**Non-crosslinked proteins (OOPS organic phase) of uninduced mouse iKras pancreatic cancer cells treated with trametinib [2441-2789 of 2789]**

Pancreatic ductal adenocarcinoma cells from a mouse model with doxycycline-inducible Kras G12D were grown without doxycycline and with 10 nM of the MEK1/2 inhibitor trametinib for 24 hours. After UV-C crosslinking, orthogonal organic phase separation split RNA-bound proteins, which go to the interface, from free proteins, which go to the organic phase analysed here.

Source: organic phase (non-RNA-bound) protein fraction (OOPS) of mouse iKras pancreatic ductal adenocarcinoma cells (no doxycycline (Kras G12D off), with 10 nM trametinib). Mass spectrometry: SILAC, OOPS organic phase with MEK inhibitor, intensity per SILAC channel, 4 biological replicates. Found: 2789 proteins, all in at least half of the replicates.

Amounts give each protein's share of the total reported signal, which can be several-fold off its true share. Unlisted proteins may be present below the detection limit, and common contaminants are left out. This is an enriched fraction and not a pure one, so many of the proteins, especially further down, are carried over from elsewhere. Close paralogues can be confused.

Ogfr Opioid growth factor receptor [4.4 ppm]
Tep1 Telomerase protein component 1 [4.4 ppm, detected in 3 of 4]
Ppp3ca/Ppp3cb Protein phosphatase 3 catalytic subunit alpha [4.4 ppm]
Galnt2 Polypeptide N-acetylgalactosaminyltransferase 2 [4.4 ppm]
Brd1 Bromodomain-containing protein 1 [4.3 ppm, detected in 3 of 4]
Cd47 Leukocyte surface antigen CD47 [4.3 ppm, detected in 3 of 4]
Vps13a Intermembrane lipid transfer protein VPS13A [4.3 ppm]
Ddx47 Probable ATP-dependent RNA helicase DDX47 [4.2 ppm]
Ecm1 Extracellular matrix protein 1 [4.2 ppm, detected in 2 of 4]
Ankhd1 Ankyrin repeat and KH domain containing 1 [4.2 ppm, detected in 3 of 4]
Strn3 Striatin-3 [4.2 ppm, detected in 2 of 4]
Zw10 Centromere/kinetochore protein zw10 homolog [4.2 ppm, detected in 2 of 4]
Csnk2a2 Casein kinase II subunit alpha' [4.2 ppm, detected in 2 of 4]
Sbno1 Protein strawberry notch homolog 1 [4.2 ppm]
Cyrib CYFIP-related Rac1 interactor B [4.2 ppm, detected in 2 of 4]
Trmt1 tRNA (guanine(26)-N(2))-dimethyltransferase [4.1 ppm, detected in 3 of 4]
Zbtb7a Zinc finger and BTB domain-containing protein 7A [4.1 ppm, detected in 3 of 4]
Lsm4 U6 snRNA-associated Sm-like protein LSm4 [4.1 ppm]
Apbb2 Amyloid beta precursor protein binding family B member 2 [4.1 ppm, detected in 3 of 4]
Ube4b Ubiquitin conjugation factor E4 B [4.1 ppm]
Srsf5 Serine/arginine-rich splicing factor 5 [4.1 ppm, detected in 3 of 4]
Abhd11 sn-1-specific diacylglycerol lipase ABHD11 [4 ppm, detected in 3 of 4]
Raver1 Ribonucleoprotein PTB-binding 1 [4 ppm, detected in 3 of 4]
Cnot9 CCR4-NOT transcription complex subunit 9 [3.9 ppm, detected in 3 of 4]
Trim56 E3 ubiquitin-protein ligase TRIM56 [3.9 ppm]
2410002F23Rik 2410002F23Rik protein [3.9 ppm]
Herc4 Probable E3 ubiquitin-protein ligase HERC4 [3.9 ppm, detected in 3 of 4]
Eed Polycomb protein EED [3.9 ppm, detected in 3 of 4]
Stim1 Stromal interaction molecule 1 [3.9 ppm, detected in 2 of 4]
Ascc3 Activating signal cointegrator 1 complex subunit 3 [3.9 ppm, detected in 3 of 4]
Timm29 Mitochondrial import inner membrane translocase subunit Tim29 [3.9 ppm, detected in 2 of 4]
Hgh1 Protein HGH1 homolog [3.8 ppm]
Tamm41 Phosphatidate cytidylyltransferase, mitochondrial [3.8 ppm]
Ints14 Integrator complex subunit 14 [3.8 ppm]
Idh3g Isocitrate dehydrogenase [NAD] subunit gamma 1, mitochondrial [3.8 ppm, detected in 2 of 4]
Enpp1 Ectonucleotide pyrophosphatase/phosphodiesterase family member 1 [3.8 ppm, detected in 3 of 4]
Dhx30 ATP-dependent RNA helicase DHX30 [3.8 ppm]
Fadd FAS-associated death domain protein [3.8 ppm, detected in 3 of 4]
Arih1 E3 ubiquitin-protein ligase ARIH1 [3.8 ppm, detected in 2 of 4]
Rbm10 RNA-binding protein 10 [3.7 ppm, detected in 3 of 4]
Lyar Cell growth-regulating nucleolar protein [3.7 ppm]
Vps41 Vacuolar protein sorting-associated protein 41 homolog [3.7 ppm, detected in 3 of 4]
Vps28 Vacuolar protein sorting-associated protein 28 homolog [3.7 ppm, detected in 3 of 4]
Pdxk Pyridoxal kinase [3.7 ppm, detected in 3 of 4]
Nup54 Nuclear pore complex protein Nup54 [3.7 ppm, detected in 2 of 4]
Mbnl2 Muscleblind-like protein 2 [3.7 ppm, detected in 2 of 4]
Gns N-acetylglucosamine-6-sulfatase [3.7 ppm, detected in 3 of 4]
Prkag1 5'-AMP-activated protein kinase subunit gamma-1 [3.6 ppm]
Arhgap5 Rho GTPase-activating protein 5 [3.6 ppm, detected in 3 of 4]
U2surp U2 snRNP-associated SURP motif-containing protein [3.6 ppm]
Paip1 Polyadenylate-binding protein-interacting protein 1 [3.6 ppm, detected in 2 of 4]
Scfd2 Sec1 family domain-containing protein 2 [3.6 ppm]
Lsr Lipolysis-stimulated lipoprotein receptor [3.5 ppm, detected in 3 of 4]
Wdr12 Ribosome biogenesis protein WDR12 [3.5 ppm, detected in 2 of 4]
Myd88 Myeloid differentiation primary response protein MyD88 [3.5 ppm]
Saal1 Protein SAAL1 [3.5 ppm]
Pdcd2 Programmed cell death protein 2 [3.5 ppm, detected in 3 of 4]
Nup153 Nuclear pore complex protein Nup153 [3.5 ppm, detected in 3 of 4]
Trim3 Tripartite motif-containing protein 3 [3.5 ppm, detected in 3 of 4]
Arln Sarcoplasmic/endoplasmic reticulum calcium ATPase regulator ARLN [3.4 ppm, detected in 3 of 4]
Tia1 Cytotoxic granule-associated RNA binding protein 1 [3.4 ppm]
Adam9 Disintegrin and metalloproteinase domain-containing protein 9 [3.4 ppm, detected in 3 of 4]
Fto Alpha-ketoglutarate-dependent dioxygenase FTO [3.4 ppm, detected in 3 of 4]
Tjap1 Tight junction-associated protein 1 [3.4 ppm, detected in 2 of 4]
Eif2b1 Translation initiation factor eIF2B subunit alpha [3.4 ppm]
Hook2 Protein Hook homolog 2 [3.3 ppm, detected in 3 of 4]
Ptgfrn Prostaglandin F2 receptor negative regulator [3.3 ppm, detected in 2 of 4]
Xab2 Pre-mRNA-splicing factor SYF1 [3.3 ppm, detected in 3 of 4]
Axl Tyrosine-protein kinase receptor UFO [3.3 ppm, detected in 3 of 4]
Upf2 Regulator of nonsense transcripts 2 [3.3 ppm, detected in 3 of 4]
Hsdl1 Inactive hydroxysteroid dehydrogenase-like protein 1 [3.3 ppm]
Pus7 Pseudouridylate synthase 7 homolog [3.3 ppm, detected in 3 of 4]
Plekha2 Pleckstrin homology domain-containing family A member 2 [3.3 ppm]
Fcsk L-fucose kinase [3.3 ppm, detected in 3 of 4]
Sf3a2 Splicing factor 3A subunit 2 [3.3 ppm, detected in 3 of 4]
Gemin2 Gem-associated protein 2 [3.3 ppm, detected in 3 of 4]
Cab39l Calcium-binding protein 39-like [3.3 ppm, detected in 2 of 4]
Mars2 Methionine--tRNA ligase, mitochondrial [3.2 ppm]
Eif2d Eukaryotic translation initiation factor 2D [3.2 ppm, detected in 2 of 4]
Map2k3 Dual specificity mitogen-activated protein kinase kinase 3 [3.2 ppm]
Pum1 Pumilio homolog 1 [3.2 ppm, detected in 3 of 4]
Nup85 Nuclear pore complex protein Nup85 [3.2 ppm]
Ufl1 E3 UFM1-protein ligase 1 [3.2 ppm]
Pbrm1 Protein polybromo-1 [3.1 ppm, detected in 2 of 4]
Gstz1 Maleylacetoacetate isomerase [3.1 ppm, detected in 3 of 4]
Fam98a Protein FAM98A [3.1 ppm]
Cgnl1 Cingulin-like protein 1 [3.1 ppm, detected in 2 of 4]
Kcmf1 E3 ubiquitin-protein ligase KCMF1 [3.1 ppm]
Cul4b Cullin-4B [3 ppm]
Pgpep1 Pyroglutamyl-peptidase 1 [3 ppm]
Thoc1 THO complex subunit 1 [3 ppm, detected in 2 of 4]
Fgd3 FYVE, RhoGEF and PH domain-containing protein 3 [3 ppm]
Afg3l2 Mitochondrial inner membrane m-AAA protease component AFG3L2 [3 ppm, detected in 2 of 4]
Tacc2 Transforming acidic coiled-coil-containing protein 2 [3 ppm, detected in 2 of 4]
Myo15b Myo15b protein [3 ppm, detected in 3 of 4]
Pxk PX domain-containing protein kinase-like protein [3 ppm]
Ylpm1 YLP motif-containing protein 1 [3 ppm]
Rabgef1 Rab5 GDP/GTP exchange factor [3 ppm]
Jund Transcription factor JunD [3 ppm, detected in 2 of 4]
Dcaf13 DDB1- and CUL4-associated factor 13 [3 ppm]
Gak Cyclin-G-associated kinase [3 ppm, detected in 3 of 4]
Ints2 Integrator complex subunit 2 [2.9 ppm, detected in 3 of 4]
Ctc1 CST complex subunit CTC1 [2.9 ppm]
Naa40 N-alpha-acetyltransferase 40 [2.9 ppm, detected in 2 of 4]
Slc12a2 Solute carrier family 12 member 2 [2.9 ppm, detected in 3 of 4]
Sin3a Paired amphipathic helix protein Sin3a [2.9 ppm, detected in 2 of 4]
Spast Spastin [2.9 ppm]
Jak1 Tyrosine-protein kinase JAK1 [2.9 ppm]
Galk2 N-acetylgalactosamine kinase [2.9 ppm, detected in 2 of 4]
Paxbp1 PAX3- and PAX7-binding protein 1 [2.9 ppm, detected in 3 of 4]
Npepl1 Probable aminopeptidase NPEPL1 [2.9 ppm]
Snap29 Synaptosomal-associated protein 29 [2.8 ppm]
Stx8 Syntaxin-8 [2.8 ppm, detected in 2 of 4]
Prim1 DNA primase small subunit [2.8 ppm, detected in 2 of 4]
Gfm2 Ribosome-releasing factor 2, mitochondrial [2.8 ppm, detected in 3 of 4]
Eif4g3 Eukaryotic translation initiation factor 4 gamma 3 [2.8 ppm]
Ddx46 Probable ATP-dependent RNA helicase DDX46 [2.8 ppm, detected in 2 of 4]
Nrde2 Nuclear exosome regulator NRDE2 [2.8 ppm, detected in 3 of 4]
Zfp36l2 mRNA decay activator protein ZFP36L2 [2.8 ppm]
Aars2 Alanine--tRNA ligase, mitochondrial [2.8 ppm, detected in 3 of 4]
Git2 ARF GTPase-activating protein GIT2 [2.8 ppm, detected in 3 of 4]
Slc23a2 Solute carrier family 23 member 2 [2.8 ppm, detected in 2 of 4]
Dad1 Dolichyl-diphosphooligosaccharide--protein glycosyltransferase subunit DAD1 [2.8 ppm, detected in 2 of 4]
Nfkb1 Nuclear factor NF-kappa-B p105 subunit [2.7 ppm, detected in 2 of 4]
Hnf1b Hepatocyte nuclear factor 1-beta [2.7 ppm]
Ttc38 Tetratricopeptide repeat protein 38 [2.7 ppm, detected in 3 of 4]
Hat1 Histone acetyltransferase type B catalytic subunit [2.7 ppm, detected in 2 of 4]
Syf2 Pre-mRNA-splicing factor SYF2 [2.7 ppm, detected in 2 of 4]
D2hgdh D-2-hydroxyglutarate dehydrogenase, mitochondrial [2.7 ppm, detected in 3 of 4]
Eif2b5 Translation initiation factor eIF2B subunit epsilon [2.7 ppm, detected in 2 of 4]
Plcd3 1-phosphatidylinositol 4,5-bisphosphate phosphodiesterase delta-3 [2.7 ppm, detected in 2 of 4]
Abcb7 Iron-sulfur clusters transporter ABCB7, mitochondrial [2.7 ppm]
Pbxip1 Pre-B-cell leukemia transcription factor-interacting protein 1 [2.6 ppm, detected in 2 of 4]
Aven Cell death regulator Aven [2.6 ppm, detected in 2 of 4]
Pex5 Peroxisomal targeting signal 1 receptor [2.6 ppm, detected in 2 of 4]
Slc1a5 Neutral amino acid transporter B(0) [2.6 ppm, detected in 2 of 4]
Scyl2 SCY1-like protein 2 [2.6 ppm, detected in 3 of 4]
Slc39a7 Zinc transporter SLC39A7 [2.6 ppm]
Sbds Ribosome maturation protein SBDS [2.6 ppm, detected in 2 of 4]
Arrb1 Beta-arrestin-1 [2.6 ppm, detected in 2 of 4]
Fryl FRY like transcription coactivator [2.6 ppm]
Glg1 Golgi apparatus protein 1 [2.6 ppm, detected in 3 of 4]
Prrc2b Proline-rich coiled-coil 2B [2.6 ppm, detected in 3 of 4]
Arsa Arylsulfatase A [2.6 ppm, detected in 3 of 4]
Ddx20 Probable ATP-dependent RNA helicase DDX20 [2.6 ppm, detected in 3 of 4]
Sec63 Translocation protein SEC63 homolog [2.6 ppm, detected in 2 of 4]
Rrp1b Ribosomal RNA processing protein 1 homolog B [2.6 ppm, detected in 3 of 4]
Lrba Lipopolysaccharide-responsive and beige-like anchor protein [2.6 ppm, detected in 3 of 4]
Gusb Beta-glucuronidase [2.6 ppm, detected in 2 of 4]
Pik3c2a Phosphatidylinositol 4-phosphate 3-kinase C2 domain-containing subunit alpha [2.6 ppm, detected in 3 of 4]
Chuk Inhibitor of nuclear factor kappa-B kinase subunit alpha [2.5 ppm]
Elac2 Zinc phosphodiesterase ELAC protein 2 [2.5 ppm, detected in 3 of 4]
Ldlr Low-density lipoprotein receptor [2.5 ppm, detected in 3 of 4]
Oxnad1 Oxidoreductase NAD-binding domain-containing protein 1 [2.5 ppm, detected in 3 of 4]
Appl1 DCC-interacting protein 13-alpha [2.5 ppm, detected in 3 of 4]
Ttyh3 Protein tweety homolog 3 [2.5 ppm]
Q6PIU9 Uncharacterized protein FLJ45252 homolog [2.5 ppm, detected in 2 of 4]
Rpap3 RNA polymerase II-associated protein 3 [2.5 ppm]
Ptbp2 Polypyrimidine tract-binding protein 2 [2.4 ppm, detected in 3 of 4]
Zfr Zinc finger RNA-binding protein [2.4 ppm]
Ramac RNA guanine-N7 methyltransferase activating subunit [2.4 ppm, detected in 3 of 4]
Utp4 U3 small nucleolar RNA-associated protein 4 homolog [2.4 ppm, detected in 2 of 4]
Pdia5 Protein disulfide-isomerase A5 [2.4 ppm, detected in 3 of 4]
Gamt Guanidinoacetate N-methyltransferase [2.4 ppm, detected in 2 of 4]
Pde12 2',5'-phosphodiesterase 12 [2.4 ppm, detected in 3 of 4]
Syne1 Nesprin-1 [2.4 ppm]
Chrac1 Chromatin accessibility complex protein 1 [2.3 ppm, detected in 2 of 4]
Ddrgk1 DDRGK domain-containing protein 1 [2.3 ppm]
Apaf1 Apoptotic protease-activating factor 1 [2.3 ppm, detected in 3 of 4]
Arhgef7 Rho guanine nucleotide exchange factor 7 [2.3 ppm, detected in 3 of 4]
Xpot Exportin-T [2.3 ppm]
Endod1 Endonuclease domain-containing 1 protein [2.3 ppm]
Uhrf1 E3 ubiquitin-protein ligase UHRF1 [2.3 ppm, detected in 3 of 4]
Vps18 Vacuolar protein sorting-associated protein 18 homolog [2.2 ppm]
Rab27b Ras-related protein Rab-27B [2.2 ppm]
Trmt6 tRNA (adenine(58)-N(1))-methyltransferase non-catalytic subunit TRM6 [2.2 ppm, detected in 2 of 4]
Pon2 Serum paraoxonase/arylesterase 2 [2.2 ppm, detected in 3 of 4]
Mkrn2 E3 ubiquitin-protein ligase makorin-2 [2.2 ppm, detected in 2 of 4]
Gemin5 Gem-associated protein 5 [2.2 ppm, detected in 3 of 4]
Gnl2 Nucleolar GTP-binding protein 2 [2.2 ppm, detected in 3 of 4]
Bsg Basigin [2.2 ppm, detected in 3 of 4]
Ptbp3 Polypyrimidine tract-binding protein 3 [2.2 ppm, detected in 3 of 4]
Wtap Pre-mRNA-splicing regulator WTAP [2.2 ppm, detected in 3 of 4]
Cux1 Homeobox protein cut-like 1 [2.2 ppm, detected in 3 of 4]
Agl Glycogen debranching enzyme [2.2 ppm]
Slc26a2 Sulfate transporter [2.1 ppm, detected in 2 of 4]
Traf2 TNF receptor-associated factor 2 [2.1 ppm, detected in 2 of 4]
Epb41l5/Epb41l4b Band 4.1-like protein 5 [2.1 ppm, detected in 2 of 4]
Necap2 Adaptin ear-binding coat-associated protein 2 [2.1 ppm, detected in 2 of 4]
Rcl1 RNA 3'-terminal phosphate cyclase-like protein [2.1 ppm, detected in 2 of 4]
Dnaja3 DnaJ homolog subfamily A member 3, mitochondrial [2.1 ppm]
Smarcad1 SWI/SNF-related matrix-associated actin-dependent regulator of chromatin subfamily A containing DEAD/H box 1 [2 ppm, detected in 2 of 4]
Mtor Serine/threonine-protein kinase mTOR [2 ppm]
Sptlc1 Serine palmitoyltransferase 1 [2 ppm, detected in 3 of 4]
Kifc3 Kinesin-like protein KIFC3 [2 ppm, detected in 3 of 4]
Cox20 Cytochrome c oxidase assembly protein COX20, mitochondrial [2 ppm, detected in 3 of 4]
Cd14 Monocyte differentiation antigen CD14 [2 ppm, detected in 3 of 4]
Chmp7 Charged multivesicular body protein 7 [1.9 ppm, detected in 3 of 4]
Sugp1 SURP and G-patch domain-containing protein 1 [1.9 ppm, detected in 2 of 4]
Ppie Peptidyl-prolyl cis-trans isomerase E [1.9 ppm]
Pml Protein PML [1.9 ppm, detected in 3 of 4]
Kif3b Kinesin-like protein KIF3B [1.9 ppm]
Zc3h18 Zinc finger CCCH domain-containing protein 18 [1.9 ppm, detected in 3 of 4]
Nup160 Nuclear pore complex protein Nup160 [1.9 ppm]
Tmem126a Transmembrane protein 126A [1.9 ppm]
Casp9 Caspase-9 [1.9 ppm, detected in 3 of 4]
Kif13b Kinesin-like protein [1.9 ppm]
Ccs Copper chaperone for superoxide dismutase [1.8 ppm]
Ube4a Ubiquitin conjugation factor E4 A [1.8 ppm, detected in 2 of 4]
Mia3 Transport and Golgi organization protein 1 homolog [1.8 ppm]
Utp11 Probable U3 small nucleolar RNA-associated protein 11 [1.8 ppm, detected in 2 of 4]
Clpx ATP-dependent clpX-like chaperone, mitochondrial [1.8 ppm, detected in 2 of 4]
Gemin4 Gem (Nuclear organelle) associated protein 4 [1.8 ppm, detected in 2 of 4]
Med23 Mediator of RNA polymerase II transcription subunit 23 [1.8 ppm, detected in 3 of 4]
Ssu72 RNA polymerase II subunit A C-terminal domain phosphatase SSU72 [1.8 ppm, detected in 3 of 4]
Gimd1 GTPase IMAP family member GIMD1 [1.8 ppm, detected in 3 of 4]
Sec24d SEC24 homolog D, COPII coat complex component [1.7 ppm, detected in 2 of 4]
Prpf38a Pre-mRNA-splicing factor 38A [1.7 ppm, detected in 2 of 4]
Rfc1 Replication factor C subunit 1 [1.7 ppm, detected in 3 of 4]
Ptk2b Protein-tyrosine kinase 2-beta [1.7 ppm]
Rmdn3 Regulator of microtubule dynamics protein 3 [1.7 ppm]
Snx18 Sorting nexin-18 [1.7 ppm, detected in 3 of 4]
Ngdn Neuroguidin [1.7 ppm, detected in 2 of 4]
Dnajc3 DnaJ homolog subfamily C member 3 [1.7 ppm, detected in 2 of 4]
Uck2 Uridine-cytidine kinase 2 [1.7 ppm, detected in 3 of 4]
Med15 Mediator of RNA polymerase II transcription subunit 15 [1.7 ppm, detected in 3 of 4]
Hs2st1 Heparan sulfate 2-O-sulfotransferase 1 [1.7 ppm, detected in 2 of 4]
Nt5dc3 5'-nucleotidase domain-containing protein 3 [1.6 ppm, detected in 2 of 4]
Pus1 Pseudouridylate synthase 1 homolog [1.6 ppm, detected in 3 of 4]
Twf2 Twinfilin-2 [1.6 ppm, detected in 2 of 4]
Tle3 Transducin-like enhancer protein 3 [1.6 ppm]
Trmt5 tRNA (guanine(37)-N(1))-methyltransferase [1.6 ppm, detected in 2 of 4]
Psmf1 Proteasome inhibitor PI31 subunit [1.6 ppm, detected in 2 of 4]
Wdr70 WD repeat-containing protein 70 [1.6 ppm, detected in 2 of 4]
Ep300 Histone acetyltransferase p300 [1.6 ppm, detected in 2 of 4]
Cfap20 Cilia- and flagella-associated protein 20 [1.6 ppm, detected in 2 of 4]
Magi3 Membrane-associated guanylate kinase, WW and PDZ domain-containing protein 3 [1.6 ppm, detected in 2 of 4]
Grm1 Metabotropic glutamate receptor 1 [1.5 ppm, detected in 2 of 4]
Gcdh Glutaryl-CoA dehydrogenase, mitochondrial [1.5 ppm]
Cul7 Cullin-7 [1.5 ppm]
Hdac7 Histone deacetylase 7 [1.5 ppm]
Abcc4 ATP-binding cassette sub-family C member 4 [1.5 ppm, detected in 2 of 4]
Gpatch8 G patch domain-containing protein 8 [1.5 ppm]
Tial1 Nucleolysin TIAR [1.5 ppm]
Rimoc1 RAB7A-interacting MON1-CCZ1 complex subunit 1 [1.5 ppm, detected in 2 of 4]
Aff4 AF4/FMR2 family member 4 [1.5 ppm, detected in 2 of 4]
Kank2 KN motif and ankyrin repeat domain-containing protein 2 [1.5 ppm]
Wapl Wings apart-like protein homolog [1.4 ppm, detected in 3 of 4]
Fastkd5 FAST kinase domain-containing protein 5, mitochondrial [1.4 ppm, detected in 2 of 4]
Cstf2t Cleavage stimulation factor subunit 2 tau variant [1.4 ppm]
Smpd4 Sphingomyelin phosphodiesterase 4 [1.4 ppm, detected in 2 of 4]
Wdr81 WD repeat-containing protein 81 [1.4 ppm]
Cavin2 Caveolae-associated protein 2 [1.4 ppm, detected in 2 of 4]
Kdm3b Lysine-specific demethylase 3B [1.3 ppm, detected in 3 of 4]
Tubgcp3 Gamma-tubulin complex component 3 [1.3 ppm, detected in 2 of 4]
Mepce 7SK snRNA methylphosphate capping enzyme [1.3 ppm, detected in 3 of 4]
Rrp1 Ribosomal RNA processing protein 1 homolog A [1.3 ppm, detected in 3 of 4]
Esrp2 Epithelial splicing regulatory protein 2 [1.3 ppm]
Abcb1a/Abcb1b ATP-dependent translocase ABCB1 [1.3 ppm, detected in 3 of 4]
Dicer1 Endoribonuclease Dicer [1.3 ppm, detected in 3 of 4]
Zc3hc1 Zinc finger C3HC-type protein 1 [1.2 ppm, detected in 3 of 4]
Vps37b Vacuolar protein sorting-associated protein 37B [1.2 ppm, detected in 3 of 4]
Ptgs2 Prostaglandin G/H synthase 2 [1.2 ppm, detected in 2 of 4]
Plxna1 Plexin-A1 [1.2 ppm, detected in 2 of 4]
Cdc42bpg Serine/threonine-protein kinase MRCK gamma [1.2 ppm, detected in 3 of 4]
Znf598 E3 ubiquitin-protein ligase ZNF598 [1.2 ppm]
Scaf8 SR-related and CTD-associated factor 8 [1.2 ppm, detected in 2 of 4]
Mcmbp Mini-chromosome maintenance complex-binding protein [1.2 ppm, detected in 2 of 4]
Marchf5 E3 ubiquitin-protein ligase MARCHF5 [1.1 ppm]
Safb2 Scaffold attachment factor B2 [1.1 ppm, detected in 2 of 4]
Crlf1 Cytokine receptor-like factor 1 [1.1 ppm]
Mcat Malonyl-CoA-acyl carrier protein transacylase, mitochondrial [1.1 ppm, detected in 2 of 4]
Pde4dip Myomegalin [1.1 ppm, detected in 3 of 4]
Stk4 Serine/threonine-protein kinase 4 [1.1 ppm, detected in 2 of 4]
Nabp2 SOSS complex subunit B1 [1.1 ppm]
Otulin Ubiquitin thioesterase otulin [1.1 ppm, detected in 2 of 4]
Arhgap12 Rho GTPase-activating protein 12 [1 ppm, detected in 2 of 4]
Carmil1 F-actin-uncapping protein LRRC16A [0.99 ppm, detected in 3 of 4]
Hspb6 Heat shock protein beta-6 [0.98 ppm, detected in 2 of 4]
Gtf3c1 General transcription factor 3C polypeptide 1 [0.97 ppm, detected in 3 of 4]
Baiap2l1 BAR/IMD domain-containing adapter protein 2-like 1 [0.97 ppm, detected in 3 of 4]
Usp8 Ubiquitin carboxyl-terminal hydrolase 8 [0.96 ppm, detected in 3 of 4]
Myo9b Unconventional myosin-IXb [0.95 ppm, detected in 3 of 4]
Myo10 Unconventional myosin-X [0.95 ppm, detected in 2 of 4]
Lemd3 Inner nuclear membrane protein Man1 [0.93 ppm, detected in 2 of 4]
Zcchc8 Zinc finger CCHC domain-containing protein 8 [0.93 ppm, detected in 3 of 4]
Arap3 Arf-GAP with Rho-GAP domain, ANK repeat and PH domain-containing protein 3 [0.91 ppm]
Denr Density-regulated protein [0.9 ppm]
Dhcr24 Delta(24)-sterol reductase [0.86 ppm]
Cep170 Centrosomal protein of 170 kDa [0.86 ppm, detected in 2 of 4]
Eps8 Epidermal growth factor receptor kinase substrate 8 [0.85 ppm]
Emc2 ER membrane protein complex subunit 2 [0.84 ppm, detected in 3 of 4]
Rbm19 Probable RNA-binding protein 19 [0.83 ppm]
Pkp4 Plakophilin-4 [0.82 ppm, detected in 2 of 4]
Sarg Specifically androgen-regulated gene protein [0.82 ppm, detected in 2 of 4]
Stau1 Double-stranded RNA-binding protein Staufen homolog 1 [0.8 ppm, detected in 2 of 4]
Ovca2 Esterase OVCA2 [0.8 ppm, detected in 3 of 4]
Wdr43 WD repeat-containing protein 43 [0.79 ppm, detected in 2 of 4]
Kifap3 Kinesin-associated protein 3 [0.79 ppm, detected in 2 of 4]
Lpgat1 Acyl-CoA:lysophosphatidylglycerol acyltransferase 1 [0.77 ppm, detected in 2 of 4]
Gclc Glutamate--cysteine ligase catalytic subunit [0.77 ppm, detected in 3 of 4]
Ttf2 Transcription termination factor 2 [0.73 ppm, detected in 3 of 4]
Cactin Splicing factor Cactin [0.73 ppm, detected in 2 of 4]
Stap2 Signal-transducing adaptor protein 2 [0.72 ppm, detected in 2 of 4]
Rpl29 Large ribosomal subunit protein eL29 [0.72 ppm]
Sestd1 SEC14 domain and spectrin repeat-containing protein 1 [0.7 ppm]
Gatd1 Glutamine amidotransferase-like class 1 domain-containing protein 1 [0.69 ppm, detected in 2 of 4]
Zc3hav1 Zinc finger CCCH-type antiviral protein 1 [0.67 ppm, detected in 3 of 4]
Pnisr Arginine/serine-rich protein PNISR [0.66 ppm, detected in 3 of 4]
A2BFA6 [0.65 ppm, detected in 2 of 4]
Med24 Mediator of RNA polymerase II transcription subunit 24 [0.64 ppm, detected in 2 of 4]
Tex10 Testis-expressed protein 10 [0.63 ppm, detected in 3 of 4]
Ppp5c Serine/threonine-protein phosphatase 5 [0.62 ppm, detected in 2 of 4]
Gga2 ADP-ribosylation factor-binding protein GGA2 [0.6 ppm, detected in 2 of 4]
Mettl16 RNA N(6)-adenosine-methyltransferase METTL16 [0.59 ppm, detected in 2 of 4]
Dido1 Death-inducer obliterator 1 [0.59 ppm, detected in 3 of 4]
Man1b1 Endoplasmic reticulum mannosyl-oligosaccharide 1,2-alpha-mannosidase [0.59 ppm, detected in 2 of 4]
Rif1 Telomere-associated protein RIF1 [0.51 ppm, detected in 3 of 4]
Cnpy3 Protein canopy homolog 3 [0.51 ppm, detected in 3 of 4]
Rrp8 Ribosomal RNA-processing protein 8 [0.5 ppm, detected in 2 of 4]
Atp1b3 Sodium/potassium-transporting ATPase subunit beta-3 [0.48 ppm, detected in 2 of 4]
Tns3 Tensin-3 [0.48 ppm, detected in 2 of 4]
Tor1b Torsin-1B [0.48 ppm]
Cpne8 Copine-8 [0.46 ppm, detected in 2 of 4]
Wdr6 tRNA (34-2'-O)-methyltransferase regulator WDR6 [0.45 ppm, detected in 2 of 4]
Patl1 Protein PAT1 homolog 1 [0.44 ppm, detected in 2 of 4]
Cog3 Conserved oligomeric Golgi complex subunit 3 [0.44 ppm, detected in 2 of 4]
Lsg1 Large subunit GTPase 1 homolog [0.42 ppm, detected in 2 of 4]
Irf3 Interferon regulatory factor 3 [0.41 ppm, detected in 2 of 4]
Edc3 Enhancer of mRNA-decapping protein 3 [0.41 ppm, detected in 2 of 4]
Pum2 Pumilio homolog 2 [0.4 ppm, detected in 2 of 4]
St3gal4 CMP-N-acetylneuraminate-beta-galactosamide-alpha-2,3-sialyltransferase 4 [0.4 ppm, detected in 2 of 4]
Vamp7 Vesicle-associated membrane protein 7 [0.38 ppm, detected in 3 of 4]
Nck2 Cytoplasmic protein NCK2 [0.36 ppm, detected in 2 of 4]
P4ha2 Prolyl 4-hydroxylase subunit alpha-2 [0.3 ppm, detected in 2 of 4]
Rai1 Retinoic acid-induced protein 1 [0.3 ppm, detected in 2 of 4]
Anapc7 Anaphase-promoting complex subunit 7 [0.28 ppm, detected in 2 of 4]
Chaf1a Chromatin assembly factor 1 subunit A [0.25 ppm, detected in 2 of 4]
Rilpl1 RILP-like protein 1 [0.24 ppm, detected in 2 of 4]
Fmn1 Formin-1 [0.24 ppm, detected in 2 of 4]
Gosr1 Golgi SNAP receptor complex member 1 [0.21 ppm, detected in 2 of 4]
Tbl1xr1 F-box-like/WD repeat-containing protein TBL1XR1 [0.21 ppm, detected in 2 of 4]
Itm2b Integral membrane protein 2B [0.2 ppm, detected in 2 of 4]
Zc3h11a Zinc finger CCCH domain-containing protein 11A [0.2 ppm, detected in 2 of 4]
Spout1 28S rRNA (uridine-N(3))-methyltransferase [0.17 ppm, detected in 3 of 4]
Atp2c1 Calcium-transporting ATPase type 2C member 1 [0.16 ppm, detected in 2 of 4]
Kif11 Kinesin-like protein KIF11 [0.13 ppm, detected in 2 of 4]
Etv6 Transcription factor ETV6 [0.12 ppm, detected in 2 of 4]
Insr Insulin receptor [0.06 ppm, detected in 2 of 4]